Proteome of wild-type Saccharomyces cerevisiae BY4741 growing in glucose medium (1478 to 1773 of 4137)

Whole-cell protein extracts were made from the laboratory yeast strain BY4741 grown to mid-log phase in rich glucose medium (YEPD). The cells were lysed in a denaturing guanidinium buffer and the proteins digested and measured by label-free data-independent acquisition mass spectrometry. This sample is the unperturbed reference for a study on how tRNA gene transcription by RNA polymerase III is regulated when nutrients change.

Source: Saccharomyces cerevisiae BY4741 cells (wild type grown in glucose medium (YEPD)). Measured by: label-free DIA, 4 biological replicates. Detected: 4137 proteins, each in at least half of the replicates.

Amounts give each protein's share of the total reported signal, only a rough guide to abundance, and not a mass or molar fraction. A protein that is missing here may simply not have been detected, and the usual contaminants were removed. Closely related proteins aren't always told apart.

  VPS60 Vacuolar protein-sorting-associated protein 60 | 34 ppm
  NUP188 Nucleoporin NUP188 | 34 ppm
  RSA4 Ribosome assembly protein 4 | 34 ppm
  NOP8 60S ribosome subunit biogenesis protein NOP8 | 34 ppm
  SPT4 Transcription elongation factor SPT4 | 34 ppm
  EFR3 Protein EFR3 | 34 ppm
  DFM1 DER1-like family member protein 1 | 34 ppm
  REE1 Regulation of enolase protein 1 | 34 ppm
  TRP4 Anthranilate phosphoribosyltransferase | 34 ppm
  MRPS17 Small ribosomal subunit protein uS17m | 34 ppm
  LSB5 LAS seventeen-binding protein 5 | 34 ppm
  AKR1 Palmitoyltransferase AKR1 | 34 ppm
  STE20 Serine/threonine-protein kinase STE20 | 34 ppm
  VAN1 Mannan polymerase I complex VAN1 subunit | 34 ppm
  VPS62 Vacuolar protein sorting-associated protein 62 | 34 ppm
  TDA3 Putative oxidoreductase TDA3 | 34 ppm
  COX17 Cytochrome c oxidase copper chaperone | 34 ppm
  ALE1 Lysophospholipid acyltransferase | 34 ppm
  ENT2 Epsin-2 | 34 ppm
  YHR097C Uncharacterized protein YHR097C | 34 ppm
  SEC7 ADP-ribosylation factor guanine nucleotide-exchange factor SEC7 | 34 ppm
  ERG9 Squalene synthase ERG9 | 34 ppm
  DNM1 Dynamin-related protein DNM1 | 33 ppm
  TYR1 Prephenate dehydrogenase [NADP(+)] | 33 ppm
  RRP4 Exosome complex component RRP4 | 33 ppm
  ATP20 ATP synthase subunit g, mitochondrial | 33 ppm
  AGE2 ADP-ribosylation factor GTPase-activating protein effector protein 2 | 33 ppm
  DLS1 Protein DLS1 | 33 ppm
  TCB2 Tricalbin-2 | 33 ppm
  MAS2 Mitochondrial-processing peptidase subunit alpha | 33 ppm
  HXT2 High-affinity glucose transporter HXT2 | 33 ppm
  CTF4 DNA polymerase alpha-binding protein | 33 ppm
  LSM2 LSM complex subunit LSM2 | 33 ppm
  MRPS8 Small ribosomal subunit protein uS8m | 33 ppm
  TFS1 Carboxypeptidase Y inhibitor | 33 ppm
  YNL050C Uncharacterized protein YNL050C | 33 ppm
  YLR419W Putative ATP-dependent RNA helicase YLR419W | 33 ppm
  ERV46 ER-derived vesicles protein ERV46 | 33 ppm
  SGV1 Serine/threonine-protein kinase BUR1 | 33 ppm
  RET3 Coatomer subunit zeta | 33 ppm
  RRD2 Serine/threonine-protein phosphatase 2A activator 2 | 33 ppm
  UTP10 U3 small nucleolar RNA-associated protein 10 | 33 ppm
  CTR9 RNA polymerase-associated protein CTR9 | 33 ppm
  YMR178W Uncharacterized protein YMR178W | 33 ppm
  FES1 Hsp70 nucleotide exchange factor FES1 | 33 ppm
  VPS29 Vacuolar protein sorting-associated protein 29 | 33 ppm
  REG1 Resistance to glucose repression protein 1 | 33 ppm
  PEX14 Peroxisomal membrane protein PEX14 | 32 ppm
  FMP32 Protein FMP32, mitochondrial | 32 ppm
  PAL1 Protein PAL1 | 32 ppm
  IPI3 Pre-rRNA-processing protein IPI3 | 32 ppm
  DFR1 Dihydrofolate reductase | 32 ppm
  MRS6 Rab proteins geranylgeranyltransferase component A | 32 ppm
  REI1 Cytoplasmic 60S subunit biogenesis factor REI1 | 32 ppm
  IGO1 mRNA stability protein IGO1 | 32 ppm
  POL5 rDNA transcriptional regulator POL5 | 32 ppm
  SLY1 Protein SLY1 | 32 ppm
  ARO9 Aromatic amino acid aminotransferase 2 | 32 ppm
  YPI1 Type 1 phosphatases regulator YPI1 | 32 ppm
  GCN5 Histone acetyltransferase GCN5 | 32 ppm
  AIM46 Altered inheritance of mitochondria protein 46, mitochondrial | 32 ppm
  PWP2 Periodic tryptophan protein 2 | 32 ppm
  CMK2 Calcium/calmodulin-dependent protein kinase II | 32 ppm
  PTC3 Protein phosphatase 2C homolog 3 | 32 ppm
  MIC10 MICOS complex subunit MIC10 | 32 ppm
  TDA1 Serine/threonine-protein kinase TDA1 | 32 ppm
  GRH1 GRASP65 homolog protein 1 | 32 ppm
  LEU9 2-isopropylmalate synthase 2, mitochondrial | 32 ppm
  RCF1 Respiratory supercomplex factor 1, mitochondrial | 32 ppm
  MIX14 Mitochondrial intermembrane space cysteine motif-containing protein MIX14 | 32 ppm
  DUS3 tRNA-dihydrouridine(47) synthase [NAD(P)(+)] | 32 ppm
  LRP1 Exosome complex protein LRP1 | 32 ppm
  SCH9 Serine/threonine-protein kinase SCH9 | 32 ppm
  CHO2 Phosphatidylethanolamine N-methyltransferase | 32 ppm
  YHR122W MIP18 family protein YHR122W | 32 ppm
  ERG2 C-8 sterol isomerase ERG2 | 32 ppm
  YMR090W UPF0659 protein YMR090W | 32 ppm
  VIP1 Inositol hexakisphosphate and diphosphoinositol-pentakisphosphate kinase | 31 ppm
  MRP20 Large ribosomal subunit protein uL23m | 31 ppm
  PNP1 Purine nucleoside phosphorylase | 31 ppm
  SNF1 Carbon catabolite-derepressing protein kinase | 31 ppm
  RSM27 Small ribosomal subunit protein mS33 | 31 ppm
  NBP35 Cytosolic Fe-S cluster assembly factor NBP35 | 31 ppm
  PET10 Protein PET10 | 31 ppm
  YJU3 Monoglyceride lipase | 31 ppm
  MDM35 Mitochondrial distribution and morphology protein 35 | 31 ppm
  DAD3 DASH complex subunit DAD3 | 31 ppm
  RPC17 DNA-directed RNA polymerase III subunit RPC9 | 31 ppm
  APM3 AP-3 complex subunit mu | 31 ppm
  SDS22 Protein phosphatase 1 regulatory subunit SDS22 | 31 ppm
  COT1 Vacuolar zinc transporter COT1 | 31 ppm
  MCA1 Metacaspase-1 | 31 ppm
  CDS1 Phosphatidate cytidylyltransferase | 31 ppm
  CYC8 General transcriptional corepressor CYC8 | 31 ppm
  PUS1 tRNA pseudouridine synthase 1 | 31 ppm
  MCM4 DNA replication licensing factor MCM4 | 31 ppm
  GLE2 mRNA export factor GLE2 | 31 ppm
  RPP1 Ribonuclease P/MRP protein subunit RPP1 | 31 ppm
  HOG1 Mitogen-activated protein kinase HOG1 | 30 ppm
  VPS27 Vacuolar protein sorting-associated protein 27 | 30 ppm
  SOL2 6-phosphogluconolactonase-like protein 2 | 30 ppm
  PAN6 Pantoate--beta-alanine ligase | 30 ppm
  CPA2 Carbamoyl phosphate synthase arginine-specific large chain | 30 ppm
  RPO31 DNA-directed RNA polymerase III subunit RPC1 | 30 ppm
  DLD1 D-lactate dehydrogenase [cytochrome] 1, mitochondrial | 30 ppm
  CHZ1 Histone H2A.Z-specific chaperone CHZ1 | 30 ppm
  SSN3 Meiotic mRNA stability protein kinase SSN3 | 30 ppm
  RSM7 Small ribosomal subunit protein uS7m | 30 ppm
  OSM1 Fumarate reductase 2 | 30 ppm
  TFC7 Transcription factor tau 55 kDa subunit | 30 ppm
  RDI1 Rho GDP-dissociation inhibitor | 30 ppm
  TRM10 tRNA (guanine(9)-N1)-methyltransferase | 30 ppm
  PDP3 NuA3 HAT complex component PDP3 | 30 ppm
  RPD3 Histone deacetylase RPD3 | 30 ppm
  SWP1 Dolichyl-diphosphooligosaccharide--protein glycosyltransferase subunit SWP1 | 30 ppm
  MCM3 DNA replication licensing factor MCM3 | 30 ppm
  TFC1 Transcription factor tau 95 kDa subunit | 30 ppm
  ECM29 Proteasome component ECM29 | 30 ppm
  BUD22 Bud site selection protein 22 | 30 ppm
  ALO1 D-arabinono-1,4-lactone oxidase | 30 ppm
  PMT6 Dolichyl-phosphate-mannose--protein mannosyltransferase 6 | 30 ppm
  MRP7 Large ribosomal subunit protein bL27m | 30 ppm
  EMC2 ER membrane protein complex subunit 2 | 30 ppm
  IMP2' Sugar utilization regulatory protein IMP2 | 30 ppm
  TIM17 Mitochondrial import inner membrane translocase subunit TIM17 | 30 ppm
  DCS1 m7GpppX diphosphatase | 30 ppm
  NUP116 Nucleoporin NUP116/NSP116 | 30 ppm
  BRE1 E3 ubiquitin-protein ligase BRE1 | 30 ppm
  RQC2 Ribosome quality control complex subunit 2 | 30 ppm
  ARC35 Actin-related protein 2/3 complex subunit 2 | 30 ppm
  SNQ2 Protein SNQ2 | 30 ppm
  TPO3 Polyamine transporter 3 | 30 ppm
  LAP2 Leucine aminopeptidase 2 | 30 ppm
  RSM19 Small ribosomal subunit protein uS19m | 30 ppm
  HMT1 Protein arginine N-methyltransferase 1 | 30 ppm
  CEG1 mRNA-capping enzyme subunit alpha | 29 ppm
  MNN9 Mannan polymerase complexes subunit MNN9 | 29 ppm
  TAF10 SAGA complex/transcription factor TFIID complex subunit TAF10 | 29 ppm
  YER053C-A Uncharacterized protein YER053C-A | 29 ppm
  UTP25 U3 small nucleolar RNA-associated protein 25 | 29 ppm
  RPB3 DNA-directed RNA polymerase II subunit RPB3 | 29 ppm
  TIM22 Mitochondrial import inner membrane translocase subunit TIM22 | 29 ppm
  AKL1 Serine/threonine-protein kinase AKL1 | 29 ppm
  SPC19 DASH complex subunit SPC19 | 29 ppm
  GLC8 Protein GLC8 | 29 ppm
  ICP55 Intermediate cleaving peptidase 55 | 29 ppm
  UBC7 Ubiquitin-conjugating enzyme E2 7 | 29 ppm
  TCD2 tRNA threonylcarbamoyladenosine dehydratase 2 | 29 ppm
  HLJ1 Protein HLJ1 | 29 ppm
  EUG1 Protein disulfide-isomerase EUG1 | 29 ppm
  APS1 AP-1 complex subunit sigma-1 | 29 ppm
  BUD14 Bud site selection protein 14 | 29 ppm
  KIN4 Serine/threonine-protein kinase KIN4 | 29 ppm
  NGR1 Negative growth regulatory protein NGR1 | 29 ppm
  YVH1 Tyrosine-protein phosphatase YVH1 | 29 ppm
  RBK1 Ribokinase | 29 ppm
  MRP21 Small ribosomal subunit protein bS21m | 29 ppm
  ASK1 DASH complex subunit ASK1 | 29 ppm
  ESL2 EST/SMG-like protein 2 | 29 ppm
  NBR9 Endonuclease NBR9 | 29 ppm
  TRS31 Trafficking protein particle complex subunit 31 | 29 ppm
  WHI2 Growth regulation protein | 29 ppm
  SMB1 Small nuclear ribonucleoprotein-associated protein B | 29 ppm
  COX5B Cytochrome c oxidase subunit 5B, mitochondrial | 29 ppm
  HEL2 E3 ubiquitin-protein ligase HEL2 | 29 ppm
  MRPL36 Large ribosomal subunit protein bL31m | 29 ppm
  TIM23 Mitochondrial import inner membrane translocase subunit TIM23 | 29 ppm
  APE4 Aspartyl aminopeptidase 4 | 29 ppm
  APS3 AP-3 complex subunit sigma | 29 ppm
  GET1 Golgi to ER traffic protein 1 | 28 ppm
  PUF3 mRNA-binding protein PUF3 | 28 ppm
  NAT5 N-alpha-acetyltransferase NAT5 | 28 ppm
  SGT1 Protein SGT1 | 28 ppm
  SUA5 Threonylcarbamoyl-AMP synthase | 28 ppm
  MLP2 Protein MLP2 | 28 ppm
  CMP2 Serine/threonine-protein phosphatase 2B catalytic subunit A2 | 28 ppm
  MRP2 Small ribosomal subunit protein uS14m | 28 ppm
  HOC1 Putative glycosyltransferase HOC1 | 28 ppm
  LCL2 Long chronological lifespan protein 2 | 28 ppm
  TIM12 Mitochondrial import inner membrane translocase subunit TIM12 | 28 ppm
  YML6 Large ribosomal subunit protein uL4m | 28 ppm
  PHO91 Low-affinity phosphate transporter PHO91 | 28 ppm
  GAL83 SNF1 protein kinase subunit beta-3 | 28 ppm
  CAB1 Pantothenate kinase CAB1 | 28 ppm
  SQT1 Ribosome assembly protein SQT1 | 28 ppm
  MEF1 Elongation factor G, mitochondrial | 28 ppm
  FET5 Iron transport multicopper oxidase FET5 | 28 ppm
  ECM14 Inactive metallocarboxypeptidase ECM14 | 28 ppm
  RHO5 GTP-binding protein RHO5 | 28 ppm
  TRM5 tRNA (guanine(37)-N(1))-methyltransferase | 28 ppm
  SVL3 Styryl dye vacuolar localization protein 3 | 28 ppm
  SSM4 ERAD-associated E3 ubiquitin-protein ligase DOA10 | 28 ppm
  TRM7 tRNA (cytidine(32)/guanosine(34)-2'-O)-methyltransferase | 28 ppm
  YCR016W Uncharacterized protein YCR016W | 28 ppm
  SEC6 Exocyst complex component SEC6 | 28 ppm
  IES4 Ino eighty subunit 4 | 28 ppm
  RSR1 Ras-related protein RSR1 | 28 ppm
  ECM15 UPF0045 protein ECM15 | 28 ppm
  NGL2 RNA exonuclease NGL2 | 28 ppm
  SHE3 SWI5-dependent HO expression protein 3 | 28 ppm
  GOS1 Golgi SNAP receptor complex member 1 | 28 ppm
  TED1 Protein TED1 | 28 ppm
  PET191 Mitochondrial protein PET191 | 28 ppm
  STH1 Nuclear protein STH1/NPS1 | 28 ppm
  GLO1 Glyoxalase I | 27 ppm
  CWH43 Protein CWH43 | 27 ppm
  MRPS12 Small ribosomal subunit protein uS12m | 27 ppm
  MRPL50 Large ribosomal subunit protein bL9m | 27 ppm
  MCY1 Putative mitochondrial cysteine synthase | 27 ppm
  RIX1 Pre-rRNA-processing protein RIX1 | 27 ppm
  YPT32 GTP-binding protein YPT32/YPT11 | 27 ppm
  SWA2 Auxilin-like clathrin uncoating factor SWA2 | 27 ppm
  PET123 Small ribosomal subunit protein mS26 | 27 ppm
  YIP3 Prenylated Rab acceptor 1 | 27 ppm
  ESC1 Silent chromatin protein ESC1 | 27 ppm
  ATG27 Autophagy-related protein 27 | 27 ppm
  ELP2 Elongator complex protein 2 | 27 ppm
  POL3 DNA polymerase delta catalytic subunit | 27 ppm
  SFB3 SED5-binding protein 3 | 27 ppm
  COX2 Cytochrome c oxidase subunit 2 | 27 ppm
  YCK2 Casein kinase I homolog 2 | 27 ppm
  FIS1 Mitochondrial fission 1 protein | 27 ppm
  YFR006W Uncharacterized peptidase YFR006W | 27 ppm
  CTI6 Histone deacetylase complex subunit CTI6 | 27 ppm
  QCR8 Cytochrome b-c1 complex subunit 8, mitochondrial | 27 ppm
  AIM2 Protein AIM2 | 27 ppm
  RAI1 Decapping nuclease RAI1 | 27 ppm
  YFR016C Uncharacterized protein YFR016C | 27 ppm
  LYS2 L-2-aminoadipate reductase | 27 ppm
  TOM1 E3 ubiquitin-protein ligase TOM1 | 27 ppm
  SIL1 Nucleotide exchange factor SIL1 | 27 ppm
  ANP1 Mannan polymerase II complex ANP1 subunit | 27 ppm
  SCW11 Probable family 17 glucosidase SCW11 | 27 ppm
  SAM3 S-adenosylmethionine permease SAM3 | 27 ppm
  PRD1 Saccharolysin | 27 ppm
  AIM3 Altered inheritance of mitochondria protein 3 | 27 ppm
  SUA7 Transcription initiation factor IIB | 27 ppm
  ERG8 Phosphomevalonate kinase | 27 ppm
  CWC15 Pre-mRNA-splicing factor CWC15 | 27 ppm
  YJL045W/SDH1 Succinate dehydrogenase [ubiquinone] flavoprotein subunit 2, mitochondrial | 27 ppm
  SQS1 Protein SQS1 | 27 ppm
  DET1 Broad-range acid phosphatase DET1 | 27 ppm
  SFT1 Protein transport protein SFT1 | 27 ppm
  TAH1 TPR repeat-containing protein associated with Hsp90 | 27 ppm
  RAD27 Flap endonuclease 1 | 26 ppm
  APL5 AP-3 complex subunit delta | 26 ppm
  ERG5 C-22 sterol desaturase ERG5 | 26 ppm
  YPL150W Putative serine/threonine-protein kinase YPL150W | 26 ppm
  SMD1 Small nuclear ribonucleoprotein Sm D1 | 26 ppm
  MFT1 THO complex subunit MFT1 | 26 ppm
  DCP1 mRNA-decapping enzyme subunit 1 | 26 ppm
  PTA1 Pre-tRNA-processing protein PTA1 | 26 ppm
  NSA1 Ribosome biogenesis protein NSA1 | 26 ppm
  YBR285W Putative uncharacterized protein YBR285W | 26 ppm, detected in 2 of 4
  STE4 Guanine nucleotide-binding protein subunit beta | 26 ppm
  GTF1 Glutamyl-tRNA(Gln) amidotransferase subunit F, mitochondrial | 26 ppm
  HUB1 Ubiquitin-like modifier HUB1 | 26 ppm
  TOM71 Protein TOM71 | 26 ppm
  IES3 Ino eighty subunit 3 | 26 ppm
  MED11 Mediator of RNA polymerase II transcription subunit 11 | 26 ppm
  BET1 Protein transport protein BET1 | 26 ppm
  HXT5 Probable glucose transporter HXT5 | 26 ppm
  NMA111 Pro-apoptotic serine protease NMA111 | 26 ppm
  ATG42 Vacuolar serine-type carboxypeptidase ATG42 | 26 ppm
  MRPL1 Large ribosomal subunit protein uL1m | 26 ppm
  NUP100 Nucleoporin NUP100/NSP100 | 26 ppm
  VRP1 Verprolin | 26 ppm
  EDC1 Enhancer of mRNA-decapping protein 1 | 26 ppm
  MBP1 Transcription factor MBP1 | 26 ppm
  CET1 mRNA-capping enzyme subunit beta | 26 ppm
  TRM3 tRNA (guanosine(18)-2'-O)-methyltransferase | 26 ppm
  FAR8 Factor arrest protein 8 | 26 ppm
  RTG2 Retrograde regulation protein 2 | 26 ppm
  SGF29 SAGA complex subunit SGF29 | 26 ppm
  IMG1 Large ribosomal subunit protein bL19m | 26 ppm
  RRP12 Ribosomal RNA-processing protein 12 | 26 ppm
  MET7 Folylpolyglutamate synthase | 26 ppm
  ACF4 Assembly-complementing factor 4 | 26 ppm
  MRPS18 Small ribosomal subunit protein uS11m | 26 ppm
  URA8 CTP synthase 2 | 26 ppm
  GCD10 tRNA (adenine(58)-N(1))-methyltransferase non-catalytic subunit TRM6 | 26 ppm
  LCB3 Dihydrosphingosine 1-phosphate phosphatase LCB3 | 26 ppm
  CST6 ATF/CREB activator 2 | 25 ppm
  GGC1 Mitochondrial GTP/GDP carrier protein 1 | 25 ppm
  VMA22 Vacuolar ATPase assembly protein VMA22 | 25 ppm
  SKI2 Antiviral helicase SKI2 | 25 ppm
  NIC96 Nucleoporin NIC96 | 25 ppm
  IOC4 ISWI one complex protein 4 | 25 ppm
  NAM7 ATP-dependent helicase NAM7 | 25 ppm
  BUD6 Bud site selection protein 6 | 25 ppm
  SAC1 Phosphatidylinositol-3-phosphatase SAC1 | 25 ppm
  PLB2 Lysophospholipase 2 | 25 ppm
  ADI1 Acireductone dioxygenase | 25 ppm
  CAB4 Phosphopantetheine adenylyltransferase | 25 ppm
  SEC9 Protein transport protein SEC9 | 25 ppm
  YPT6 GTP-binding protein YPT6 | 25 ppm